== Homo sapiens ARSK – Arylsulfatase K [Q6UWY0] ==

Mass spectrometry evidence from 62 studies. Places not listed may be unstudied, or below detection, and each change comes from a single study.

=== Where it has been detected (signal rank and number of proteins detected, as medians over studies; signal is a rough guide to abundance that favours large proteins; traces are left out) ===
- 2-cell embryo | #770 of 6100 (1 study)
- germinal vesicle oocytes | #780 of 6000 (1 study)
- blastocyst | #930 of 5800 (1 study)
- iPSC-derived retinal pigment epithelium | #1400 of 7600 (1 study)
- iPSC-derived cardiomyocytes | #3100 of 11000 (1 study)
- choroid plexus organoids | #2900 of 6300 (1 study)
- NCI-H1650 cells | #2300 of 3300 (1 study)
- retinal pigment epithelium | #3400 of 7100 (1 study)
- D283 Med cells | #4300 of 9600 (1 study)
- induced pluripotent stem cells | #4200 of 7900 (7 studies, 2300 to 5300)
- iPSC-derived endothelial cells | #3900 of 6700 (1 study)
- induced hepatocytes | #3700 of 5900 (1 study)
- IMR-90 cells | #4300 of 7500 (1 study)
- HFFF-TERT fibroblasts | #3700 of 5700 (1 study)
- iPSC-derived neurons | #4100 of 6400 (2 studies, 2500 to 5700)
- HFFF-TERT fibroblasts (Homo sapiens with Human betaherpesvirus 5) | #4100 of 6200 (1 study)
- MRC-5 cells | #4100 of 5900 (1 study)
- blood outgrowth endothelial cells | #4900 of 8300 (1 study)
- iPSC-derived cardiac cells | #4500 of 6800 (1 study)
- embryoid bodies | #5400 of 9500 (1 study)
- hESC-derived organoids | #4800 of 7200 (1 study)
- VCaP cells | #4800 of 7100 (1 study)
- OV231 cells | #4800 of 7200 (1 study)
- cancer cell lines | #4900 of 7300 (1 study)
- articular chondrocytes | #4900 of 7200 (1 study)
- iPSC-derived macrophages | #5500 of 9100 (1 study)
- iPSC-derived neuronal cells | #5200 of 7600 (1 study)
- PANC-1 cells | #5600 of 8500 (2 studies, 5400 to 5800)
- kidney tubular epithelial cells | #5800 of 9200 (1 study)
- cardiac endothelial cells | #5700 of 8400 (1 study)
- iPSC-derived neural cells | #5600 of 8300 (1 study)
- liver endothelial cells | #5700 of 8400 (1 study)
- aortic endothelial cells | #5900 of 8600 (1 study)
- NCI-H660 cells | #6200 of 9500 (1 study)
- HEK293 cells | #6300 of 9200 (3 studies, 5900 to 7400)
- LS180 cells | #6900 of 11000 (1 study)

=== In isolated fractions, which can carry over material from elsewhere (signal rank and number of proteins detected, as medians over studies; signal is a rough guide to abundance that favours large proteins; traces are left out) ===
- K562 cells, lysosomes | #1000 of 3700 (1 study)

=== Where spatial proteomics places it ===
- nucleus (UniProt gives secreted and lysosome) | NCI-H1568 cells, NCI-H1975 cells, NCI-H2009 cells
- lysosome | SGBS preadipocytes

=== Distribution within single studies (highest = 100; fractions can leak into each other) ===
- SUM185PE cells 100, HCC2157 cells 76, MDA-MB-468 cells 63, MDA-MB-231 cells 63, down to HCC1937 cells 49
- KARPAS-45 cells 100, RPMI-8402 cells 88, A3 cells 72, PEER cells 72, down to CCRF-SB cells 25

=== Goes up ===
- embryoid bodies differentiated from human H9 embryonic stem cells vs human H9 embryonic stem cells | embryoid body differentiation vs undifferentiated stem cells | 1.6× (n=3)
- embryoid bodies differentiated from human HS980 embryonic stem cells vs human HS980 embryonic stem cells | embryoid body differentiation vs undifferentiated stem cells | 1.8× (n=3)
- human HEK293T cells | chronic heat stress 39 °C for 4 days vs 37 °C, Hsp90β knockout | 1.5× (n=3)
- human HT29 colorectal cancer cells | PHD2 and GSTP1 double knockout vs control | 1.5× (n=3)
- induced hepatocytes differentiated from human iPSCs in culture vs human induced pluripotent stem cells | induced hepatocytes vs iPSCs, both control | 2× (n=5)
- human hiPSC-derived Ngn2-induced neurons vs human hiPSCs | Ngn2-induced neurons (18 days) vs hiPSCs | 9.2× (n=2)
- lysosomes isolated by Lyso-IP from human K562 CRISPRi cells (total lysosomal extract) | MYLIP knockdown vs non-targeting control | 1.4× (n=3)
- immortalized human KM155C25 skeletal muscle satellite cells | differentiation day 1 (24 h) vs proliferating myoblasts (day -1) | 1.4× (n=3)
- human PANC-1 pancreatic cancer cells | PRLX-93936 (500 nM, 10 h) vs DMSO | 1.6× (n=3)
- human ReNcell neural stem cells differentiated into neurons | day 3 vs day 0 of neuronal induction, 2D culture | 1.4× (n=2)
- human ReNcell neural stem cells differentiated into neurons | day 8 vs day 0 of neuronal induction, 2D culture | 1.4× (n=2)
- human ReNcell neural stem cells differentiated into neurons | day 18 vs day 0 of neuronal induction, 2D culture | 2.1× (n=2)
- human SH-SY5Y neuroblastoma cells | retinoic acid in 10% FBS for 6 days vs undifferentiated | 3× (n=3)
- human SH-SY5Y neuroblastoma cells | retinoic acid then retinoic acid plus TPA in 10% FBS for 6 days vs undifferentiated | 2.9× (n=3)
- human SH-SY5Y neuroblastoma cells | retinoic acid in 3% FBS for 6 days vs undifferentiated | 3.4× (n=3)
- human SH-SY5Y neuroblastoma cells | retinoic acid then retinoic acid plus TPA in 3% FBS for 6 days vs undifferentiated | 2× (n=3)
- human naive pluripotent stem cells differentiated in 2D culture toward trophectoderm | 2% DMSO vs N2B27 medium without DMSO | 1.7×
- human WI-38 fibroblast cells | aging vs control | 2.3×

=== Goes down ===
- primary human brain astrocytes cultured from healthy cortical tissue | SARS-CoV-2 infection vs mock | 1.3× (n=3)
- human Calu-3 lung adenocarcinoma cells | ancestral SARS-CoV-2 (7 days) vs UV-inactivated ancestral virus | 1.5× (n=3)
- human Calu-3 lung adenocarcinoma cells | ancestral SARS-CoV-2 (7 days) vs not infected | 1.5× (n=3)
- human Calu-3 lung adenocarcinoma cells | alpha variant SARS-CoV-2 (7 days) vs not infected | 1.5× (n=3)
- lysosomes purified from human HEK293T cells | LYSET knockout vs wild type | 12× (n=3)
- human HFFF-TERT telomerase-immortalised foreskin fibroblasts | MVA infection (12 h) vs mock-infected | 1.9× (n=2)
- human HFFF-TERT telomerase-immortalised foreskin fibroblasts | MVA infection with cytosine arabinoside (18 h) vs mock-infected | 1.6× (n=2)
- H9 human embryonic stem cells differentiating into induced neurons by NGN2 induction | day 8 vs day 0 of neuronal differentiation | 1.4× (n=2)
- H9 human embryonic stem cells differentiating into induced neurons by NGN2 induction | day 10 vs day 0 of neuronal differentiation | 1.4× (n=2)
- H9 human embryonic stem cells differentiating into induced neurons by NGN2 induction | day 12 vs day 0 of neuronal differentiation | 1.6× (n=2)
- human induced pluripotent stem cells 201B7 vs human dermal fibroblasts HDF1388 in culture | iPSC 201B7 vs parental dermal fibroblasts | 1.8× (n=3)
- human iPSC-derived (KOLF2.1J) neurons differentiated for 21 days | HSV-1 (MOI 1, 5 days) vs mock infection | 1.8× (n=3)
- lysosomes isolated by Lyso-IP from human K562 CRISPRi cells (total lysosomal extract) | ATP6V1E1 knockdown vs non-targeting control | 3.6× (n=3)
- human LNCaP prostate cancer cells vs human RWPE-1 benign prostate epithelial cells | LNCaP prostate cancer cells vs benign RWPE-1 cells, both in MEM | 2.3× (n=3)
- serum-free culture medium of human MDA-MB-231 breast cancer cells | palbociclib (7 days) vs DMSO | 1.5× (n=3)
- human PANC-1 pancreatic cancer cells | RMC-7977 (168 h) vs DMSO | 2.6× (n=3)
- human PC3 cells | compound T (48 h) vs DMSO | 2.1× (n=3)
- human induced pluripotent stem cell-derived retinal pigment epithelium monolayers | 48 h after enzymatic dissociation vs undissociated monolayer | 1.6× (n=3)
- human SH-SY5Y neuroblastoma cells | differentiation for 10 days vs undifferentiated, wild type | 1.6× (n=3)

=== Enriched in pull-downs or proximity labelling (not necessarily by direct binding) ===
- anti-HA pull-downs from human A549 cells constitutively expressing HA-tagged proteins | HA-calnexin pull-down vs HA tag alone, mock-infected | quantified only in CNX mock (n=4)
- lysosome immunoprecipitations from human 293T cells expressing tagged TMEM192 | TMEM192-3xHA vs TMEM192-2xFLAG IP, in parental cells | quantified only in PAR HA LysoIP (n=4)
- lysosome immunoprecipitations from human 293T cells expressing tagged TMEM192 | TMEM192-3xHA vs TMEM192-2xFLAG IP, in TECPR2 mutant cells | quantified only in MUT HA LysoIP (n=4)
- primary high-grade serous ovarian cancer cells derived from patient ascites and cultured ex vivo | 3D spheres enriched for cancer stem cells vs adherent 2D culture | 2× (n=10)

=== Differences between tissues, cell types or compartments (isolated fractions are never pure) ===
- Homo sapiens A549 cells | late vs early endosomes, infected without amphotericin B | 4.6× higher (n=3)
- Homo sapiens | HUVECs vs iPSCs | 4× lower (n=3)